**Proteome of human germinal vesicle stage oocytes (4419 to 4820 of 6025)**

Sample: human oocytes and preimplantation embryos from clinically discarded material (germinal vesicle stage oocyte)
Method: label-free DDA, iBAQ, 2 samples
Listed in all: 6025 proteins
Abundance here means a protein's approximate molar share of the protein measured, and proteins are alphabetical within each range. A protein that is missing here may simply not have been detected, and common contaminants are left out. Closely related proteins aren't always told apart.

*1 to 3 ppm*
gene name,protein id,protein
AAK1,Q2M2I8,AP2-associated protein kinase 1
AAR2,Q9Y312,Protein AAR2 homolog
ABI2,Q9NYB9,Abl interactor 2
ABRAXAS2,Q15018,BRISC complex subunit Abraxas 2
ABTB3,A6QL63,Ankyrin repeat- and BTB/POZ domain-containing protein 3
ACSM3,Q53FZ2,"Acyl-coenzyme A synthetase ACSM3, mitochondrial"
ADAM19,Q9H013,Disintegrin and metalloproteinase domain-containing protein 19
ADCY9,O60503,Adenylate cyclase type 9
ADD2,P35612,Beta-adducin
ADNP,Q9H2P0,Activity-dependent neuroprotector homeobox protein
AFTPH,Q6ULP2,Aftiphilin
AGO3,Q9H9G7,Protein argonaute-3
AHNAK,Q09666,Neuroblast differentiation-associated protein AHNAK
ALDH18A1,P54886,Delta-1-pyrroline-5-carboxylate synthase
ALKBH1,Q13686,Nucleic acid dioxygenase ALKBH1
ANK2,Q01484,Ankyrin-2
APAF1,O14727,Apoptotic protease-activating factor 1
APBB2,Q92870,Amyloid beta precursor protein binding family B member 2
ARFGAP1,Q8N6T3,ADP-ribosylation factor GTPase-activating protein 1
ARFGAP2,Q8N6H7,ADP-ribosylation factor GTPase-activating protein 2
ARHGAP32,A7KAX9,Rho GTPase-activating protein 32
ARHGAP35,Q9NRY4,Rho GTPase-activating protein 35
ARHGAP39,Q9C0H5,Rho GTPase-activating protein 39
ARHGEF12,Q9NZN5,Rho guanine nucleotide exchange factor 12
ARHGEF2,Q92974,Rho guanine nucleotide exchange factor 2
ARHGEF4,Q9NR80,Rho guanine nucleotide exchange factor 4
ARL5B,Q96KC2,ADP-ribosylation factor-like protein 5B
ARMC5,Q96C12,Armadillo repeat-containing protein 5
ARSB,P15848,Arylsulfatase B
ASAP2,O43150,"Arf-GAP with SH3 domain, ANK repeat and PH domain-containing protein 2"
ASB3,Q9Y575,Ankyrin repeat and SOCS box protein 3
ASB6,Q9NWX5,Ankyrin repeat and SOCS box protein 6
ASNS,P08243,Asparagine synthetase [glutamine-hydrolyzing]
ASPM,Q8IZT6,Abnormal spindle-like microcephaly-associated protein
ATL2,Q8NHH9,Atlastin-2
ATP1A2,P50993,Sodium/potassium-transporting ATPase subunit alpha-2
ATP6V0A2,Q9Y487,V-type proton ATPase 116 kDa subunit a 2
ATXN3,P54252,Ataxin-3
ATXN7,O15265,Ataxin-7
BAZ1A,Q9NRL2,Bromodomain adjacent to zinc finger domain protein 1A
BAZ2B,Q9UIF8,Bromodomain adjacent to zinc finger domain protein 2B
BBS2,Q9BXC9,BBSome complex member BBS2
BCAM,P50895,Basal cell adhesion molecule
BCAR1,P56945,Breast cancer anti-estrogen resistance protein 1
BEND7,Q8N7W2,BEN domain-containing protein 7
BET1L,Q9NYM9,BET1-like protein
BRD8,Q9H0E9,Bromodomain-containing protein 8
BRK1,Q8WUW1,Protein BRICK1
C6orf132,Q5T0Z8,Uncharacterized protein C6orf132
CAMKV,Q8NCB2,CaM kinase-like vesicle-associated protein
CAMSAP2,Q08AD1,Calmodulin-regulated spectrin-associated protein 2
CASKIN2,Q8WXE0,Caskin-2
CBLC,Q9ULV8,E3 ubiquitin-protein ligase CBL-C
CCDC88A,Q3V6T2,Girdin
CCDC88C,Q9P219,Protein Daple
CCPG1,Q9ULG6,Cell cycle progression protein 1
CD2AP,Q9Y5K6,CD2-associated protein
CDC25C,P30307,M-phase inducer phosphatase 3
CDCA2,Q69YH5,Cell division cycle-associated protein 2
CDIPT,O14735,CDP-diacylglycerol--inositol 3-phosphatidyltransferase
CDK10,Q15131,Cyclin-dependent kinase 10
CDS1,Q92903,Phosphatidate cytidylyltransferase 1
CELF2,O95319,CUGBP Elav-like family member 2
CENPC,Q03188,Centromere protein C
CENPF,P49454,Centromere protein F
CETN2,P41208,Centrin-2
CHAMP1,Q96JM3,Chromosome alignment-maintaining phosphoprotein 1
CHD9,Q3L8U1,Chromodomain-helicase-DNA-binding protein 9
CHST14,Q8NCH0,Carbohydrate sulfotransferase 14
CLCN5,P51795,H(+)/Cl(-) exchange transporter 5
CLEC16A,Q2KHT3,Protein CLEC16A
CNNM2,Q9H8M5,Metal transporter CNNM2
COG1,Q8WTW3,Conserved oligomeric Golgi complex subunit 1
COL18A1,P39060,Collagen alpha-1(XVIII) chain
CPEB4/CPEB3,Q17RY0,Cytoplasmic polyadenylation element-binding protein 4
CPTP,Q5TA50,Ceramide-1-phosphate transfer protein
CRAMP1,Q96RY5,Protein cramped-like
CSTF3,Q12996,Cleavage stimulation factor subunit 3
CTBS,Q01459,Di-N-acetylchitobiase
CWC25,Q9NXE8,Pre-mRNA-splicing factor CWC25 homolog
CXorf38,Q8TB03,Uncharacterized protein CXorf38
CYB5R1,Q9UHQ9,NADH-cytochrome b5 reductase 1
CYP2U1,Q7Z449,Cytochrome P450 2U1
DCAF1,Q9Y4B6,DDB1- and CUL4-associated factor 1
DCAF10,Q5QP82,DDB1- and CUL4-associated factor 10
DCAF11,Q8TEB1,DDB1- and CUL4-associated factor 11
DCAF15,Q66K64,DDB1- and CUL4-associated factor 15
DCLK1,O15075,Serine/threonine-protein kinase DCLK1
DDX46,Q7L014,Probable ATP-dependent RNA helicase DDX46
DENND4B,O75064,DENN domain-containing protein 4B
DHX40,Q8IX18,Probable ATP-dependent RNA helicase DHX40
DKC1,O60832,H/ACA ribonucleoprotein complex subunit DKC1
DLG1,Q12959,Disks large homolog 1
DMXL1,Q9Y485,DmX-like protein 1
DNAJB9,Q9UBS3,DnaJ homolog subfamily B member 9
DNAJC25,Q9H1X3,DnaJ homolog subfamily C member 25
DNM3,Q9UQ16,Dynamin-3
DOCK6,Q96HP0,Dedicator of cytokinesis protein 6
DOP1A,Q5JWR5,Protein DOP1A
EBNA1BP2,Q99848,Probable rRNA-processing protein EBP2
EGFL7,Q9UHF1,Epidermal growth factor-like protein 7
EIF2B4,Q9UI10,Translation initiation factor eIF2B subunit delta
EIF4G3,O43432,Eukaryotic translation initiation factor 4 gamma 3
EIF5B,O60841,Eukaryotic translation initiation factor 5B
EMD,P50402,Emerin
ENAH,Q8N8S7,Protein enabled homolog
EPB41L4B,Q9H329,Band 4.1-like protein 4B
EPB41L5,Q9HCM4,Band 4.1-like protein 5
EPC2,Q52LR7,Enhancer of polycomb homolog 2
EPHX3,Q9H6B9,Epoxide hydrolase 3
EPM2AIP1,Q7L775,EPM2A-interacting protein 1
ERCC6,Q03468,DNA excision repair protein ERCC-6
ERGIC3,Q9Y282,Endoplasmic reticulum-Golgi intermediate compartment protein 3
ERI3,O43414,ERI1 exoribonuclease 3
ESPN,B1AK53,Espin
EXD2,Q9NVH0,Exonuclease 3'-5' domain-containing protein 2
EXT1,Q16394,Exostosin-1
F8A1,P23610,40-kDa huntingtin-associated protein
FAIM,Q9NVQ4,Fas apoptotic inhibitory molecule 1
FAM111A,Q96PZ2,Serine protease FAM111A
FAM13A,O94988,Protein FAM13A
FAM20B,O75063,Glycosaminoglycan xylosylkinase
FAM91A1,Q658Y4,Protein FAM91A1
FAM98C,Q17RN3,Protein FAM98C
FARP1,Q9Y4F1,"FERM, ARHGEF and pleckstrin domain-containing protein 1"
FBXW11,Q9UKB1,F-box/WD repeat-containing protein 11
FHIP1B,Q8N612,FHF complex subunit HOOK-interacting protein 1B
FIGNL1,Q6PIW4,Fidgetin-like protein 1
FUZ,Q9BT04,Protein fuzzy homolog
GATM,P50440,"Glycine amidinotransferase, mitochondrial"
GDPD2,Q9HCC8,Glycerophosphoinositol inositolphosphodiesterase GDPD2
GDPGP1,Q6ZNW5,GDP-D-glucose phosphorylase 1
GLCE,O94923,D-glucuronyl C5-epimerase
GLUD2,P49448,"Glutamate dehydrogenase 2, mitochondrial"
GPS2,Q13227,G protein pathway suppressor 2
GSDMD,P57764,Gasdermin-D
GTF2A1,P52655,Transcription initiation factor IIA subunit 1
GTF3C5,Q9Y5Q8,General transcription factor 3C polypeptide 5
HERC2,O95714,E3 ubiquitin-protein ligase HERC2
HID1,Q8IV36,Protein HID1
HNRNPDL,O14979,Heterogeneous nuclear ribonucleoprotein D-like
HNRNPLL,Q8WVV9,Heterogeneous nuclear ribonucleoprotein L-like
HPS5,Q9UPZ3,BLOC-2 complex member HPS5
HSPA13,P48723,Heat shock 70 kDa protein 13
HSPA1L,P34931,Heat shock 70 kDa protein 1-like
ICE2,Q659A1,Little elongation complex subunit 2
IDE,P14735,Insulin-degrading enzyme
IGSF3,O75054,Immunoglobulin superfamily member 3
IGSF8,Q969P0,Immunoglobulin superfamily member 8
IK,Q13123,Protein Red
IMP3,Q9NV31,U3 small nucleolar ribonucleoprotein protein IMP3
INPP5F,Q9Y2H2,Phosphatidylinositide phosphatase SAC2
INPP5K,Q9BT40,Inositol polyphosphate 5-phosphatase K
IQGAP2,Q13576,Ras GTPase-activating-like protein IQGAP2
ITGA2,P17301,Integrin alpha-2
ITPK1,Q13572,Inositol-tetrakisphosphate 1-kinase
KCT2,Q8NC54,Keratinocyte-associated transmembrane protein 2
KCTD8,Q6ZWB6,BTB/POZ domain-containing protein KCTD8
KHDRBS2,Q5VWX1,"KH domain-containing, RNA-binding, signal transduction-associated protein 2"
KIAA1671,Q9BY89,Uncharacterized protein KIAA1671
KIF11,P52732,Kinesin-like protein KIF11
KIF13A,Q9H1H9,Kinesin-like protein KIF13A
KIRREL1,Q96J84,Kin of IRRE-like protein 1
KLHL11,Q9NVR0,Kelch-like protein 11
KLHL23,Q8NBE8,Kelch-like protein 23
KMT2A,Q03164,Histone-lysine N-methyltransferase 2A
KNDC1,Q76NI1,Kinase non-catalytic C-lobe domain-containing protein 1
KPNA3,O00505,Importin subunit alpha-4
LARS2,Q15031,"Leucine--tRNA ligase, mitochondrial"
LCK,P06239,Tyrosine-protein kinase Lck
LGR4,Q9BXB1,Leucine-rich repeat-containing G-protein coupled receptor 4
LIMCH1,Q9UPQ0,LIM and calponin homology domains-containing protein 1
LMO7,Q8WWI1,LIM domain only protein 7
LRBA,P50851,Lipopolysaccharide-responsive and beige-like anchor protein
LRIG2,O94898,Leucine-rich repeats and immunoglobulin-like domains protein 2
LRRC14,Q15048,Leucine-rich repeat-containing protein 14
MACO1,Q8N5G2,Macoilin
MAD2L1BP,Q15013,MAD2L1-binding protein
MAGOH,P61326,Protein mago nashi homolog
MAN2A1,Q16706,Alpha-mannosidase 2
MAN2B1,O00754,Lysosomal alpha-mannosidase
MAP3K11,Q16584,Mitogen-activated protein kinase kinase kinase 11
MAP3K21,Q5TCX8,Mitogen-activated protein kinase kinase kinase 21
MAPDA,Q6DHV7,N6-Methyl-AMP deaminase
MAPK8IP3,Q9UPT6,C-Jun-amino-terminal kinase-interacting protein 3
MAPRE2,Q15555,Microtubule-associated protein RP/EB family member 2
MBD3,O95983,Methyl-CpG-binding domain protein 3
MCM2,P49736,DNA replication licensing factor MCM2
MCM3AP,O60318,Germinal-center associated nuclear protein
MED12,Q93074,Mediator of RNA polymerase II transcription subunit 12
METAP2,P50579,Methionine aminopeptidase 2
MEX3B,Q6ZN04,RNA-binding protein MEX3B
MKI67,P46013,Proliferation marker protein Ki-67
MORF4L1,Q9UBU8,Mortality factor 4-like protein 1
MPDZ,O75970,Multiple PDZ domain protein
MPZL1,O95297,Myelin protein zero-like protein 1
MROH1,Q8NDA8,Maestro heat-like repeat-containing protein family member 1
MRPL15,Q9P015,Large ribosomal subunit protein uL15m
MRPS18B,Q9Y676,Small ribosomal subunit protein mS40
MRS2,Q9HD23,"Magnesium transporter MRS2 homolog, mitochondrial"
MRTFA,Q969V6,Myocardin-related transcription factor A
MRTFB,Q9ULH7,Myocardin-related transcription factor B
MSI2,Q96DH6,RNA-binding protein Musashi homolog 2
MTA3,Q9BTC8,Metastasis-associated protein MTA3
MTFMT,Q96DP5,"Methionyl-tRNA formyltransferase, mitochondrial"
MYBL2,P10244,Myb-related protein B
MYO1B,O43795,Unconventional myosin-Ib
MYO5C,Q9NQX4,Unconventional myosin-Vc
N4BP1,O75113,NEDD4-binding protein 1
NAT2,P11245,Arylamine N-acetyltransferase 2
NBN,O60934,Nibrin
NDC80,O14777,Kinetochore protein NDC80 homolog
NDFIP1,Q9BT67,NEDD4 family-interacting protein 1
NDUFAF6,Q330K2,"NADH dehydrogenase (ubiquinone) complex I, assembly factor 6"
NEDD4,P46934,E3 ubiquitin-protein ligase NEDD4
NFATC3,Q12968,"Nuclear factor of activated T-cells, cytoplasmic 3"
NID2,Q14112,Nidogen-2
NIFK,Q9BYG3,MKI67 FHA domain-interacting nucleolar phosphoprotein
NLGN4X,Q8N0W4,"Neuroligin-4, X-linked"
NLRX1,Q86UT6,NLR family member X1
NOC3L,Q8WTT2,Nucleolar complex protein 3 homolog
NOL6,Q9H6R4,Nucleolar protein 6
NOS1AP,O75052,Carboxyl-terminal PDZ ligand of neuronal nitric oxide synthase protein
NRIP3,Q9NQ35,Nuclear receptor-interacting protein 3
NSD1,Q96L73,"Histone-lysine N-methyltransferase, H3 lysine-36 specific"
NSUN5,Q96P11,28S rRNA (cytosine-C(5))-methyltransferase
NT5C3A,Q9H0P0,Cytosolic 5'-nucleotidase 3A
NT5DC2,Q9H857,5'-nucleotidase domain-containing protein 2
NUP43,Q8NFH3,Nucleoporin Nup43
NYNRIN,Q9P2P1,Protein NYNRIN
OIP5,O43482,Protein Mis18-beta
OPLAH,O14841,5-oxoprolinase
ORC1,Q13415,Origin recognition complex subunit 1
OTUB2,Q96DC9,Ubiquitin thioesterase OTUB2
OTUD6B,Q8N6M0,Deubiquitinase OTUD6B
PANK2,Q9BZ23,"Pantothenate kinase 2, mitochondrial"
PANK4,Q9NVE7,4'-phosphopantetheine phosphatase
PBK,Q96KB5,Lymphokine-activated killer T-cell-originated protein kinase
PCF11,O94913,Pre-mRNA cleavage complex 2 protein Pcf11
PCYT1B,Q9Y5K3,Choline-phosphate cytidylyltransferase B
PDCD2L,Q9BRP1,Programmed cell death protein 2-like
PDCD6,O75340,Programmed cell death protein 6
PDCL,Q13371,Phosducin-like protein
PDLIM5,Q96HC4,PDZ and LIM domain protein 5
PEX2,P28328,Peroxisome biogenesis factor 2
PEX3,P56589,Peroxisomal biogenesis factor 3
PGM2L1,Q6PCE3,"Glucose 1,6-bisphosphate synthase"
PHAF1,Q9BSU1,Phagosome assembly factor 1
PHLDA1,Q8WV24,Pleckstrin homology-like domain family A member 1
PHLPP1,O60346,PH domain leucine-rich repeat-containing protein phosphatase 1
PHLPP2,Q6ZVD8,PH domain leucine-rich repeat-containing protein phosphatase 2
PIAS1,O75925,E3 SUMO-protein ligase PIAS1
PIGO,Q8TEQ8,"GPI ethanolamine phosphate transferase 3, catalytic subunit"
PIP4K2A,P48426,Phosphatidylinositol 5-phosphate 4-kinase type-2 alpha
PIP4K2B,P78356,Phosphatidylinositol 5-phosphate 4-kinase type-2 beta
PJA2,O43164,E3 ubiquitin-protein ligase Praja-2
PKN3,Q6P5Z2,Serine/threonine-protein kinase N3
PLEKHA1,Q9HB21,Pleckstrin homology domain-containing family A member 1
PLPPR3,Q6T4P5,Phospholipid phosphatase-related protein type 3
PLXNB1,O43157,Plexin-B1
PNPLA4,P41247,Patatin-like phospholipase domain-containing protein 4
POLR3B,Q9NW08,DNA-directed RNA polymerase III subunit RPC2
PPL,O60437,Periplakin
PPP4R3A,Q6IN85,Serine/threonine-protein phosphatase 4 regulatory subunit 3A
PPP4R3B,Q5MIZ7,Serine/threonine-protein phosphatase 4 regulatory subunit 3B
PPP4R4,Q6NUP7,Serine/threonine-protein phosphatase 4 regulatory subunit 4
PQBP1,O60828,Polyglutamine-binding protein 1
PRDM14,Q9GZV8,PR domain zinc finger protein 14
PRKD3,O94806,Serine/threonine-protein kinase D3
PRR14L,Q5THK1,Protein PRR14L
PRSS8,Q16651,Prostasin
PTEN,P60484,"Phosphatidylinositol 3,4,5-trisphosphate 3-phosphatase and dual-specificity protein phosphatase PTEN"
PTPN6,P29350,Tyrosine-protein phosphatase non-receptor type 6
PTPN9,P43378,Tyrosine-protein phosphatase non-receptor type 9
PTPRS,Q13332,Receptor-type tyrosine-protein phosphatase S
PTRH1,Q86Y79,Peptidyl-tRNA hydrolase
PUM1,Q14671,Pumilio homolog 1
RAB33A,Q14088,Ras-related protein Rab-33A
RAB39B,Q96DA2,Ras-related protein Rab-39B
RAB3IP,Q96QF0,Rab-3A-interacting protein
RAB9A,P51151,Ras-related protein Rab-9A
RABIF,P47224,Guanine nucleotide exchange factor MSS4
RALBP1,Q15311,RalA-binding protein 1
RANBP3,Q9H6Z4,Ran-binding protein 3
RAP1GAP2,Q684P5,Rap1 GTPase-activating protein 2
RAPH1,Q70E73,Ras-associated and pleckstrin homology domains-containing protein 1
RARA,P10276,Retinoic acid receptor alpha
RBM15B,Q8NDT2,Putative RNA-binding protein 15B
RBM6,P78332,RNA-binding protein 6
RDH14,Q9HBH5,Retinol dehydrogenase 14
RGPD2/RGPD1,P0DJD1,RANBP2-like and GRIP domain-containing protein 2
RIMS4,Q9H426,Regulating synaptic membrane exocytosis protein 4
RNF20,Q5VTR2,E3 ubiquitin-protein ligase BRE1A
RNF25,Q96BH1,E3 ubiquitin-protein ligase RNF25
RPF2,Q9H7B2,Ribosome production factor 2 homolog
RPS6KA6,Q9UK32,Ribosomal protein S6 kinase alpha-6
RPUSD4,Q96CM3,"Pseudouridylate synthase RPUSD4, mitochondrial"
RUNDC1,Q96C34,RUN domain-containing protein 1
SALL3,Q9BXA9,Sal-like protein 3
SAMHD1,Q9Y3Z3,Deoxynucleoside triphosphate triphosphohydrolase SAMHD1
SBDS,Q9Y3A5,Ribosome maturation protein SBDS
SBNO2,Q9Y2G9,Protein strawberry notch homolog 2
SCIN,Q9Y6U3,Scinderin
SCNM1,Q9BWG6,Sodium channel modifier 1
SCO2,O43819,"Protein SCO2 homolog, mitochondrial"
SCPEP1,Q9HB40,Retinoid-inducible serine carboxypeptidase
SEC11A,P67812,Signal peptidase complex catalytic subunit SEC11A
SEC61A2,Q9H9S3,Protein transport protein Sec61 subunit alpha isoform 2
SEMA3A,Q14563,Semaphorin-3A
SETD1A,O15047,Histone-lysine N-methyltransferase SETD1A
SH3BP1,Q9Y3L3,SH3 domain-binding protein 1
SIRT1,Q96EB6,NAD-dependent protein deacetylase sirtuin-1
SIRT3,Q9NTG7,"NAD-dependent protein deacetylase sirtuin-3, mitochondrial"
SLC27A6,Q9Y2P4,Long-chain fatty acid transport protein 6
SLC33A1,O00400,Acetyl-coenzyme A transporter 1
SLC35F1,Q5T1Q4,Solute carrier family 35 member F1
SLC6A6,P31641,Sodium- and chloride-dependent taurine transporter
SLC7A1,P30825,High affinity cationic amino acid transporter 1
SLITRK4,Q8IW52,SLIT and NTRK-like protein 4
SMAD5,Q99717,Mothers against decapentaplegic homolog 5
SMC3,Q9UQE7,Structural maintenance of chromosomes protein 3
SMO,Q99835,Protein smoothened
SNAPC4,Q5SXM2,snRNA-activating protein complex subunit 4
SNW1,Q13573,SNW domain-containing protein 1
SNX17,Q15036,Sorting nexin-17
SNX18,Q96RF0,Sorting nexin-18
SPAG1,Q07617,Sperm-associated antigen 1
SPECC1,Q5M775,Cytospin-B
SPPL2B,Q8TCT7,Signal peptide peptidase-like 2B
SPTBN2,O15020,"Spectrin beta chain, non-erythrocytic 2"
SRC,P12931,Proto-oncogene tyrosine-protein kinase Src
SRSF9,Q13242,Serine/arginine-rich splicing factor 9
SSH1,Q8WYL5,Protein phosphatase Slingshot homolog 1
STARD10,Q9Y365,START domain-containing protein 10
STARD3NL,O95772,STARD3 N-terminal-like protein
STAT5B,P51692,Signal transducer and activator of transcription 5B
STAU2,Q9NUL3,Double-stranded RNA-binding protein Staufen homolog 2
STON2,Q8WXE9,Stonin-2
STX10,O60499,Syntaxin-10
STXBP1,P61764,Syntaxin-binding protein 1
STXBP6,Q8NFX7,Syntaxin-binding protein 6
SUCO,Q9UBS9,SUN domain-containing ossification factor
SYNE4,Q8N205,Nesprin-4
TAF2,Q6P1X5,Transcription initiation factor TFIID subunit 2
TAF7,Q15545,Transcription initiation factor TFIID subunit 7
TANGO6,Q9C0B7,Transport and Golgi organization protein 6 homolog
TAOK1,Q7L7X3,Serine/threonine-protein kinase TAO1
TASP1,Q9H6P5,Threonine aspartase 1
TBC1D32,Q96NH3,Protein broad-minded
TBCEL,Q5QJ74,Tubulin-specific chaperone cofactor E-like protein
TCF20,Q9UGU0,Transcription factor 20
TEP1,Q99973,Telomerase protein component 1
TFIP11,Q9UBB9,Tuftelin-interacting protein 11
THOC6,Q86W42,THO complex subunit 6
TMED4,Q7Z7H5,Transmembrane emp24 domain-containing protein 4
TMEM141,Q96I45,Transmembrane protein 141
TMEM237,Q96Q45,Transmembrane protein 237
TMEM65,Q6PI78,Transmembrane protein 65
TMPO,P42166,"Lamina-associated polypeptide 2, isoform alpha"
TNKS1BP1,Q9C0C2,182 kDa tankyrase-1-binding protein
TOM1L2,Q6ZVM7,TOM1-like protein 2
TOP3A,Q13472,DNA topoisomerase 3-alpha
TOR1AIP1,Q5JTV8,Torsin-1A-interacting protein 1
TRAF6,Q9Y4K3,TNF receptor-associated factor 6
TRIM11,Q96F44,E3 ubiquitin-protein ligase TRIM11
TRIM26,Q12899,Tripartite motif-containing protein 26
TRIOBP,Q9H2D6,TRIO and F-actin-binding protein
TRPC1,P48995,Short transient receptor potential channel 1
TSC2,P49815,Tuberin
TST,Q16762,Thiosulfate sulfurtransferase
TTC21B,Q7Z4L5,Tetratricopeptide repeat protein 21B
TTC28,Q96AY4,Tetratricopeptide repeat protein 28
TTK,P33981,Dual specificity protein kinase TTK
TTPAL,Q9BTX7,Alpha-tocopherol transfer protein-like
TUSC3,Q13454,Dolichyl-diphosphooligosaccharide--protein glycosyltransferase subunit TUSC3
TXNDC9,O14530,Thioredoxin domain-containing protein 9
UBAC1,Q9BSL1,Ubiquitin-associated domain-containing protein 1
UBL7,Q96S82,Ubiquitin-like protein 7
UBR2,Q8IWV8,E3 ubiquitin-protein ligase UBR2
UGT3A2,Q3SY77,UDP-glucuronosyltransferase 3A2
USP28,Q96RU2,Ubiquitin carboxyl-terminal hydrolase 28
USP44,Q9H0E7,Ubiquitin carboxyl-terminal hydrolase 44
USP48,Q86UV5,Ubiquitin carboxyl-terminal hydrolase 48
USP8,P40818,Ubiquitin carboxyl-terminal hydrolase 8
UTP18,Q9Y5J1,U3 small nucleolar RNA-associated protein 18 homolog
VPS37B,Q9H9H4,Vacuolar protein sorting-associated protein 37B
VPS39,Q96JC1,Vam6/Vps39-like protein
VPS53,Q5VIR6,Vacuolar protein sorting-associated protein 53 homolog
VRK3,Q8IV63,Serine/threonine-protein kinase VRK3
WAPL,Q7Z5K2,Wings apart-like protein homolog
WDR5,P61964,WD repeat-containing protein 5
WDR6,Q9NNW5,tRNA (34-2'-O)-methyltransferase regulator WDR6
WDR74,Q6RFH5,WD repeat-containing protein 74
YLPM1,P49750,YLP motif-containing protein 1
YTHDC1,Q96MU7,YTH domain-containing protein 1
ZC3HAV1,Q7Z2W4,Zinc finger CCCH-type antiviral protein 1
ZFAND2B,Q8WV99,AN1-type zinc finger protein 2B
ZMYM6,O95789,Zinc finger MYM-type protein 6
ZNF207,O43670,BUB3-interacting and GLEBS motif-containing protein ZNF207
ZNF444,Q8N0Y2,Zinc finger protein 444
ZNF620,Q6ZNG0,Zinc finger protein 620
ZNF627,Q7L945,Zinc finger protein 627